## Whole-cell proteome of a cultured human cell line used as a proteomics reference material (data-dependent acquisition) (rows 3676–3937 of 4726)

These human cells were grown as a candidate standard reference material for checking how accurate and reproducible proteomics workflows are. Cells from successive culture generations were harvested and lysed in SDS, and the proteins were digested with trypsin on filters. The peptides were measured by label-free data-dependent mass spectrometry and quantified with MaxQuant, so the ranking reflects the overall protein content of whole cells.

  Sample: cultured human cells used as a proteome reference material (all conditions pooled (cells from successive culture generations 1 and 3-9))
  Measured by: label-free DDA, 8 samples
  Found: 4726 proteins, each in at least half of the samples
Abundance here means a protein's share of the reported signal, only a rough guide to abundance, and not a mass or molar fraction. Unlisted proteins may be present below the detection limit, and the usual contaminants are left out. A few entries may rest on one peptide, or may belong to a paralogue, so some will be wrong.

Peptidyl-tRNA hydrolase (PTRH1): 3.4 ppm; Chloride channel CLIC-like protein 1 (CLCC1): 3.4 ppm; Kinetochore-associated protein 1 (KNTC1): 3.4 ppm; Endothelial cell-selective adhesion molecule (ESAM): 3.4 ppm; Lysosomal acid phosphatase (ACP2): 3.4 ppm; RAC-beta serine/threonine-protein kinase (AKT2): 3.4 ppm; Golgi apparatus protein 1 (GLG1): 3.4 ppm; Metalloproteinase inhibitor 1 (TIMP1): 3.4 ppm; Protein CIP2A (CIP2A): 3.4 ppm; Ras-related protein Rab-9A (RAB9A): 3.4 ppm; Transforming acidic coiled-coil-containing protein 2 (TACC2): 3.4 ppm; Phosphopantothenate--cysteine ligase (PPCS): 3.4 ppm; Ubiquitin-protein ligase E3C (UBE3C): 3.4 ppm; Protein disulfide isomerase CRELD2 (CRELD2): 3.4 ppm; Cyclin-H (CCNH): 3.4 ppm; Ankyrin repeat and MYND domain-containing protein 2 (ANKMY2): 3.3 ppm; tRNA-dihydrouridine(47) synthase [NAD(P)(+)]-like (DUS3L): 3.3 ppm; Transmembrane protein 160 (TMEM160): 3.3 ppm; Kinetochore protein Nuf2 (NUF2): 3.3 ppm; Sphingolipid delta(4)-desaturase DES1 (DEGS1): 3.3 ppm; Transmembrane emp24 domain-containing protein 3 (TMED3): 3.3 ppm; Phosphoinositide 3-kinase regulatory subunit 4 (PIK3R4): 3.3 ppm; N-acetylglucosamine-6-phosphate deacetylase (AMDHD2): 3.3 ppm; ADP-ribosylation factor-binding protein GGA2 (GGA2): 3.3 ppm.
Major centromere autoantigen B (CENPB): 3.3 ppm; Poly(rC)-binding protein 3 (PCBP3): 3.3 ppm; Small kinetochore-associated protein (KNSTRN): 3.3 ppm; TATA element modulatory factor (TMF1): 3.3 ppm; Vacuolar protein sorting-associated protein 26B (VPS26B): 3.3 ppm; Protein strawberry notch homolog 1 (SBNO1): 3.3 ppm; STAGA complex 65 subunit gamma (SUPT7L): 3.3 ppm; EH domain-binding protein 1-like protein 1 (EHBP1L1): 3.3 ppm; Exocyst complex component 8 (EXOC8): 3.3 ppm; Geranylgeranyl transferase type-2 subunit beta (RABGGTB): 3.3 ppm; 5'-nucleotidase domain-containing protein 3 (NT5DC3): 3.3 ppm; LIM domain-containing protein 1 (LIMD1): 3.3 ppm; Activator of basal transcription 1 (ABT1): 3.3 ppm; RNA demethylase ALKBH5 (ALKBH5): 3.3 ppm; Protein farnesyltransferase/geranylgeranyltransferase type-1 subunit alpha (FNTA): 3.3 ppm; ATP-binding cassette sub-family B member 6 (ABCB6): 3.3 ppm; Protein SDA1 homolog (SDAD1): 3.3 ppm; Laminin subunit gamma-1 (LAMC1): 3.2 ppm; Charged multivesicular body protein 7 (CHMP7): 3.2 ppm; Zinc finger protein 557 (ZNF557): 3.2 ppm; Arf-GAP with SH3 domain, ANK repeat and PH domain-containing protein 1 (ASAP1): 3.2 ppm; Interferon regulatory factor 2-binding protein 1 (IRF2BP1): 3.2 ppm; Inositol polyphosphate 1-phosphatase (INPP1): 3.2 ppm; Claudin domain-containing protein 1 (CLDND1): 3.2 ppm.
DNA-directed RNA polymerase, mitochondrial (POLRMT): 3.2 ppm; Cleavage and polyadenylation specificity factor subunit 2 (CPSF2): 3.2 ppm; Monofunctional C1-tetrahydrofolate synthase, mitochondrial (MTHFD1L): 3.2 ppm; Nitric oxide-associated protein 1 (NOA1): 3.2 ppm; ADP-ribose glycohydrolase MACROD1 (MACROD1): 3.2 ppm; Cyclin-dependent kinase 12 (CDK12): 3.2 ppm; Rho GTPase-activating protein 12 (ARHGAP12): 3.2 ppm; Serine/threonine-protein kinase MRCK beta (CDC42BPB): 3.2 ppm; Dihydroorotate dehydrogenase (quinone), mitochondrial (DHODH): 3.2 ppm; Protein transport protein Sec24B (SEC24B): 3.2 ppm; Remodeling and spacing factor 1 (RSF1): 3.2 ppm; Diphosphomevalonate decarboxylase (MVD): 3.2 ppm; Probable ATP-dependent RNA helicase DDX49 (DDX49): 3.2 ppm; Tax1-binding protein 1 (TAX1BP1): 3.2 ppm; Tumor protein p63-regulated gene 1-like protein (TPRG1L): 3.1 ppm; Oxysterol-binding protein-related protein 1 (OSBPL1A): 3.1 ppm; GA-binding protein subunit beta-1 (GABPB1): 3.1 ppm; Trans-3-hydroxy-L-proline dehydratase (L3HYPDH): 3.1 ppm; Protein Hook homolog 3 (HOOK3): 3.1 ppm; Transforming acidic coiled-coil-containing protein 3 (TACC3): 3.1 ppm; Ubiquitin-conjugating enzyme E2 E3 (UBE2E3/UBE2E2): 3.1 ppm; CWF19-like protein 1 (CWF19L1): 3.1 ppm; Protein Shroom1 (SHROOM1): 3.1 ppm; Coiled-coil domain-containing protein 134 (CCDC134): 3.1 ppm.
Calcium-independent phospholipase A2-gamma (PNPLA8): 3.1 ppm; BRISC complex subunit Abraxas 2 (ABRAXAS2): 3.1 ppm; RNA helicase aquarius (AQR): 3.1 ppm; Bromodomain adjacent to zinc finger domain protein 1A (BAZ1A): 3.1 ppm; Protein OS-9 (OS9): 3.1 ppm; General transcription factor 3C polypeptide 4 (GTF3C4): 3.1 ppm; Endoplasmic reticulum junction formation protein lunapark (LNPK): 3.1 ppm; Gem-associated protein 2 (GEMIN2): 3.1 ppm; STARD3 N-terminal-like protein (STARD3NL): 3.1 ppm; Vacuolar protein sorting-associated protein 16 homolog (VPS16): 3.1 ppm; RNA exonuclease 4 (REXO4): 3 ppm; BRCA1-associated protein (BRAP): 3 ppm; E3 ubiquitin-protein ligase ARIH2 (ARIH2): 3 ppm; Deubiquitinating protein VCPIP1 (VCPIP1): 3 ppm; Heat shock 70 kDa protein 12A (HSPA12A): 3 ppm; Nuclear receptor coactivator 5 (NCOA5): 3 ppm; Histone deacetylase 3 (HDAC3): 3 ppm; DNA-directed RNA polymerase III subunit RPC3 (POLR3C): 3 ppm; Nucleoside diphosphate kinase 3 (NME3): 3 ppm; Plexin-B2 (PLXNB2): 3 ppm; Proteasomal ATPase-associated factor 1 (PAAF1): 3 ppm; Secernin-2 (SCRN2): 3 ppm; Mitotic spindle assembly checkpoint protein MAD1 (MAD1L1): 3 ppm; Retinoblastoma-binding protein 5 (RBBP5): 3 ppm.
Interleukin-1 receptor-associated kinase 4 (IRAK4): 3 ppm; Diphthine methyl ester synthase (DPH5): 3 ppm; tRNA endonuclease ANKZF1 (ANKZF1): 3 ppm; Kanadaptin (SLC4A1AP): 3 ppm; E3 ubiquitin-protein ligase RING1 (RING1): 3 ppm; Geranylgeranyl pyrophosphate synthase (GGPS1): 3 ppm; N-acetyltaurine hydrolase (PTER): 3 ppm; Ubiquitin-like modifier-activating enzyme ATG7 (ATG7): 3 ppm; Protein max (MAX): 3 ppm; Large ribosomal subunit protein bL35m (MRPL35): 3 ppm; Serine/threonine-protein phosphatase 2A 56 kDa regulatory subunit epsilon isoform (PPP2R5E): 2.9 ppm; Peroxisomal membrane protein PMP34 (SLC25A17): 2.9 ppm; Glucosamine-6-phosphate deaminase 2 (GNPDA2): 2.9 ppm; Supervillin (SVIL): 2.9 ppm; Alanine aminotransferase 2 (GPT2): 2.9 ppm; Mitogen-activated protein kinase 15 (MAPK15): 2.9 ppm; Large ribosomal subunit protein bL17m (MRPL17): 2.9 ppm; Interferon-stimulated 20 kDa exonuclease-like 2 (ISG20L2): 2.9 ppm; Complement decay-accelerating factor (CD55): 2.9 ppm; YY1-associated factor 2 (YAF2): 2.8 ppm; Serine hydrolase RBBP9 (RBBP9): 2.8 ppm; Actin-related protein 5 (ACTR5): 2.8 ppm; Annexin A3 (ANXA3): 2.8 ppm; Diacylglycerol lipase-beta (DAGLB): 2.8 ppm.
6-pyruvoyl tetrahydrobiopterin synthase (PTS): 2.8 ppm; Nuclear autoantigen Sp-100 (SP100): 2.8 ppm; F-box only protein 30 (FBXO30): 2.8 ppm; Ankyrin repeat domain-containing protein SOWAHC (SOWAHC): 2.8 ppm; Nuclear factor NF-kappa-B p105 subunit (NFKB1): 2.8 ppm; Death-inducer obliterator 1 (DIDO1): 2.8 ppm; Adenosine 5'-monophosphoramidase HINT3 (HINT3): 2.8 ppm; Regulator of nonsense transcripts 3B (UPF3B): 2.8 ppm; DnaJ homolog subfamily C member 1 (DNAJC1): 2.8 ppm; Caspase-4 (CASP4): 2.8 ppm; BUD13 homolog (BUD13): 2.8 ppm; SHC SH2 domain-binding protein 1 (SHCBP1): 2.8 ppm; Mitochondrial pyruvate carrier 2 (MPC2): 2.8 ppm; Exopolyphosphatase PRUNE1 (PRUNE1): 2.8 ppm; Chromatin assembly factor 1 subunit B (CHAF1B): 2.8 ppm; Presenilin-1 (PSEN1): 2.8 ppm; Cap-specific mRNA (nucleoside-2'-O-)-methyltransferase 1 (CMTR1): 2.8 ppm; Exocyst complex component 1 (EXOC1): 2.8 ppm; TBC1 domain family member 24 (TBC1D24): 2.8 ppm; E3 ubiquitin-protein ligase TRIM4 (TRIM4): 2.8 ppm; Methylmalonyl-CoA mutase, mitochondrial (MMUT): 2.8 ppm; Prostamide/prostaglandin F synthase (PRXL2B): 2.8 ppm; Ribosome production factor 1 (RPF1): 2.8 ppm; OTU domain-containing protein 7B (OTUD7B): 2.8 ppm.
Sister chromatid cohesion protein PDS5 homolog B (PDS5B): 2.8 ppm; FAD-dependent oxidoreductase domain-containing protein 1 (FOXRED1): 2.8 ppm; Nuclear factor 1 C-type (NFIC): 2.7 ppm; Hypoxia-inducible factor 1-alpha inhibitor (HIF1AN): 2.7 ppm; Fermitin family homolog 2 (FERMT2): 2.7 ppm; 5-oxoprolinase (OPLAH): 2.7 ppm; PHD finger protein 14 (PHF14): 2.7 ppm; Ephrin type-A receptor 2 (EPHA2): 2.7 ppm; Lysosomal alpha-glucosidase (GAA): 2.7 ppm; UPF0449 protein C19orf25 (C19orf25): 2.7 ppm; Transgelin-3 (TAGLN3): 2.7 ppm; ATP-dependent RNA helicase DDX55 (DDX55): 2.7 ppm; Aurora kinase A (AURKA): 2.7 ppm; Protein ARK2N (ARK2N): 2.7 ppm; Phosphatidylinositol 5-phosphate 4-kinase type-2 beta (PIP4K2B): 2.7 ppm; RNA-binding protein 12B (RBM12B): 2.7 ppm; Probable ATP-dependent RNA helicase DDX52 (DDX52): 2.7 ppm; U3 small nucleolar RNA-associated protein 25 homolog (UTP25): 2.7 ppm; Programmed cell death protein 2-like (PDCD2L): 2.7 ppm; Tripartite motif-containing protein 2 (TRIM2): 2.7 ppm; Double-stranded RNA-binding protein Staufen homolog 2 (STAU2): 2.7 ppm; Large ribosomal subunit protein uL30m (MRPL30): 2.7 ppm; Membrane cofactor protein (CD46): 2.7 ppm; Zinc transporter ZIP10 (SLC39A10): 2.7 ppm.
Medium-chain acyl-CoA ligase ACSF2, mitochondrial (ACSF2): 2.7 ppm; Peroxisomal membrane protein PEX16 (PEX16): 2.6 ppm; Bcl-2-like protein 1 (BCL2L1): 2.6 ppm; TBC1 domain family member 10B (TBC1D10B): 2.6 ppm; Acetyl-coenzyme A synthetase 2-like, mitochondrial (ACSS1): 2.6 ppm; Chromobox protein homolog 8 (CBX8): 2.6 ppm; Ribosomal RNA processing protein 36 homolog (RRP36): 2.6 ppm; Transmembrane protein 201 (TMEM201): 2.6 ppm; Translation initiation factor IF-2, mitochondrial (MTIF2): 2.6 ppm; Tubulin beta-4A chain (TUBB4A): 2.6 ppm; Tetratricopeptide repeat protein 27 (TTC27): 2.6 ppm; Protein PAXX (PAXX): 2.6 ppm; Ras-related protein Rab-3D (RAB3D): 2.6 ppm; Periphilin-1 (PPHLN1): 2.6 ppm; General transcription and DNA repair factor IIH helicase/translocase subunit XPB (ERCC3): 2.5 ppm; Serine/threonine-protein kinase Sgk2 (SGK2): 2.5 ppm; Vacuolar protein sorting-associated protein 53 homolog (VPS53): 2.5 ppm; Coiled-coil domain-containing protein 137 (CCDC137): 2.5 ppm; Endonuclease/exonuclease/phosphatase family domain-containing protein 1 (EEPD1): 2.5 ppm; BOS complex subunit TMEM147 (TMEM147): 2.5 ppm; Nucleoporin p58/p45 (NUP58): 2.5 ppm; tRNA (guanine(37)-N(1))-methyltransferase (TRMT5): 2.5 ppm; Choline/ethanolamine transporter FLVCR1 (FLVCR1): 2.5 ppm; Discoidin, CUB and LCCL domain-containing protein 2 (DCBLD2): 2.5 ppm.
SLIT-ROBO Rho GTPase-activating protein 2 (SRGAP2/SRGAP2B/SRGAP2C): 2.5 ppm; Mitochondrial mRNA pseudouridine synthase RPUSD3 (RPUSD3): 2.5 ppm; Vacuolar protein sorting-associated protein 45 (VPS45): 2.5 ppm; Heme A synthase COX15 (COX15): 2.5 ppm; Developmentally-regulated GTP-binding protein 2 (DRG2): 2.5 ppm; DNA excision repair protein ERCC-6-like (ERCC6L): 2.5 ppm; Low-density lipoprotein receptor (LDLR): 2.5 ppm; Guanine nucleotide-binding protein-like 1 (GNL1): 2.5 ppm; Protein transport protein Sec24D (SEC24D): 2.5 ppm; Unhealthy ribosome biogenesis protein 2 homolog (URB2): 2.5 ppm; DCC-interacting protein 13-beta (APPL2): 2.5 ppm; [Pyruvate dehydrogenase (acetyl-transferring)] kinase isozyme 1, mitochondrial (PDK1): 2.4 ppm; pre-mRNA 3' end processing protein WDR33 (WDR33): 2.4 ppm; Tubulin alpha-8 chain (TUBA8): 2.4 ppm; Cyclin-dependent kinase 4 (CDK4): 2.4 ppm; Ras and Rab interactor 2 (RIN2): 2.4 ppm; N(4)-(beta-N-acetylglucosaminyl)-L-asparaginase (AGA): 2.4 ppm; BAG family molecular chaperone regulator 5 (BAG5): 2.4 ppm; Mannose-6-phosphate isomerase (MPI): 2.4 ppm; Sin3 histone deacetylase corepressor complex component SDS3 (SUDS3): 2.4 ppm; Zinc finger CCCH-type with G patch domain-containing protein (ZGPAT): 2.4 ppm; Plakophilin-2 (PKP2): 2.4 ppm; Transcription factor MafG (MAFG): 2.4 ppm; Ubiquitin carboxyl-terminal hydrolase 8 (USP8): 2.4 ppm.
Actin nucleation-promoting factor WASL (WASL): 2.4 ppm; Centrosomal protein of 131 kDa (CEP131): 2.4 ppm; Liprin-alpha-1 (PPFIA1): 2.4 ppm; CCR4-NOT transcription complex subunit 10 (CNOT10): 2.4 ppm; Transmembrane protein 51 (TMEM51): 2.4 ppm; Cytochrome c oxidase assembly protein COX16 homolog, mitochondrial (COX16): 2.4 ppm; Mucin-13 (MUC13): 2.4 ppm; Complex I intermediate-associated protein 30, mitochondrial (NDUFAF1): 2.4 ppm; General transcription factor IIH subunit 1 (GTF2H1): 2.4 ppm; Oxysterol-binding protein-related protein 3 (OSBPL3): 2.4 ppm; Casein kinase I isoform gamma-2 (CSNK1G2/CSNK1G1/CSNK1G3): 2.4 ppm; Zinc finger protein 330 (ZNF330): 2.4 ppm; RNA-binding protein 45 (RBM45): 2.3 ppm; Signal peptide peptidase-like 2A (SPPL2A): 2.3 ppm; Mediator of RNA polymerase II transcription subunit 29 (MED29): 2.3 ppm; Transcription initiation factor IIB (GTF2B): 2.3 ppm; Importin-11 (IPO11): 2.3 ppm; CCR4-NOT transcription complex subunit 11 (CNOT11): 2.3 ppm; Copper-transporting ATPase 1 (ATP7A): 2.3 ppm; Protein Smaug homolog 2 (SAMD4B): 2.3 ppm; 2-hydroxyacyl-CoA lyase 1 (HACL1): 2.3 ppm; Vacuolar protein sorting-associated protein 37C (VPS37C): 2.3 ppm; Pleckstrin homology domain-containing family A member 6 (PLEKHA6): 2.3 ppm; PHD finger protein 10 (PHF10): 2.3 ppm.
Serine/threonine-protein kinase MRCK alpha (CDC42BPA): 2.3 ppm; Phosphatidylinositol-3-phosphate phosphatase MTMR1 (MTMR1): 2.3 ppm; U4/U6.U5 small nuclear ribonucleoprotein 27 kDa protein (SNRNP27): 2.3 ppm; A-kinase anchor protein 13 (AKAP13): 2.3 ppm; Protein prenyltransferase alpha subunit repeat-containing protein 1 (PTAR1): 2.3 ppm; Ran-binding protein 9 (RANBP9): 2.3 ppm; RNA N(6)-adenosine-methyltransferase METTL16 (METTL16): 2.3 ppm; N-acylneuraminate-9-phosphatase (NANP): 2.3 ppm; Microtubule-associated protein 1S (MAP1S): 2.3 ppm; RNA polymerase II subunit A C-terminal domain phosphatase (CTDP1): 2.3 ppm; Neuronal cell adhesion molecule (NRCAM): 2.3 ppm; Vacuolar ATPase assembly protein VMA22 (VMA22): 2.3 ppm; Mediator of RNA polymerase II transcription subunit 15 (MED15): 2.3 ppm; Protein MON2 homolog (MON2): 2.3 ppm; Target of EGR1 protein 1 (TOE1): 2.3 ppm; Nonsense-mediated mRNA decay factor SMG5 (SMG5): 2.3 ppm; Origin recognition complex subunit 5 (ORC5): 2.3 ppm; Nucleolar protein 8 (NOL8): 2.3 ppm; Coiled-coil domain-containing protein 22 (CCDC22): 2.3 ppm; Nucleolar protein 9 (NOP9): 2.3 ppm; Prolow-density lipoprotein receptor-related protein 1 (LRP1): 2.2 ppm; Prolyl 4-hydroxylase subunit alpha-2 (P4HA2): 2.2 ppm.